# SUC2 – Sucrose transport protein SUC2, Arabidopsis thaliana

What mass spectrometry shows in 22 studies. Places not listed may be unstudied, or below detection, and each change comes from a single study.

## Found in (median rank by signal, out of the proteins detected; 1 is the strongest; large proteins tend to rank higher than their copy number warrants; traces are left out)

* leaf; no. 1600 of 2900 (4 studies, 660 to 2100)
* rosette; no. 2100 of 4600 (2 studies, 1800 to 2300)
* seedling; no. 2200 of 4600 (4 studies, 2100 to 2900)
* shoot; no. 2700 of 5200 (2 studies, 2400 to 3100)
* leaf epidermis; no. 2500 of 3700 (1 study)
* whole plant; no. 3600 of 5500 (4 studies, 2800 to 7000)

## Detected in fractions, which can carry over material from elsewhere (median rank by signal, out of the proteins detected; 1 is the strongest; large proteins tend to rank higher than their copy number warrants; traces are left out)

* leaf, membranes; no. 360 of 1500 (1 study)
* seed, polysomes; no. 1200 of 5300 (1 study)
* seed, monosomes; no. 1900 of 6300 (1 study)

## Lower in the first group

* leaves of 28-day-old Arabidopsis thaliana plants | pNHP2 line vs wild type | 1.6-fold (n=3)
* seedlings of Arabidopsis thaliana Col-0 | clpc1 mutant vs wild type | 5.2-fold (n=3)
* seedlings of Arabidopsis thaliana Col-0 | gun1-101 clpc1 double mutant (20 days) vs wild type (11 days) | 6.1-fold (n=3)
* 8-day-old dark-grown seedlings of Arabidopsis thaliana | lon1-1 mutant vs wild type Col-0 | 1.9-fold (n=3)
* Arabidopsis thaliana Col-0 plants | carbon starvation vs control with carbon | 2-fold (n=4)
* Arabidopsis thaliana plants | carbon starvation vs control with carbon, in atg5 knockout | 3.7-fold (n=4)
* Arabidopsis thaliana plants | carbon starvation vs control with carbon, in atg7 knockout | 4.2-fold (n=4)
* Arabidopsis thaliana plants | nitrogen starvation vs control with nitrogen, in atg7 knockout | 3.7-fold (n=4)

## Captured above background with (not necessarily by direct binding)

* streptavidin pull-downs from 7-day-old Arabidopsis thaliana seedlings expressing TurboID-Venus-ROP6 vs streptavidin pull-downs from 7-day-old Arabidopsis thaliana seedlings expressing TurboID-YFP | TurboID-ROP6 pull-down vs TurboID-YFP alone, both mock-treated | 5.4-fold (n=3)
* streptavidin pull-downs from 7-day-old Arabidopsis thaliana seedlings expressing TurboID-Venus-ROP6 vs streptavidin pull-downs from 7-day-old Arabidopsis thaliana seedlings expressing TurboID-YFP | TurboID-ROP6 pull-down vs TurboID-YFP alone, both IAA-treated | 6.3-fold (n=3)
* miniTurbo proximity-labelling pull-downs from Arabidopsis thaliana seedlings | NRL5-miniTurbo pull-down vs promoter-only YFP-miniTurbo, both on control plates | 11-fold (n=6)
* miniTurbo proximity-labelling pull-downs from Arabidopsis thaliana seedlings | NRL5-miniTurbo pull-down vs promoter-only YFP-miniTurbo, both under low water potential | 5.3-fold (n=4)
* miniTurbo proximity-labelling pull-downs from Arabidopsis thaliana seedlings | NRL5 P335L-miniTurbo pull-down vs promoter-only YFP-miniTurbo, both on control plates | 7.5-fold (n=6)

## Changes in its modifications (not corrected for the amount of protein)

* K8 ubiquitination (K-ε-GG) (Q39231): 10-day-old Arabidopsis thaliana seedlings | dexamethasone (10 µM, 6 h, VND7 induction) vs mock, in VND7-VP16-GR line | 2-fold lower (n=4)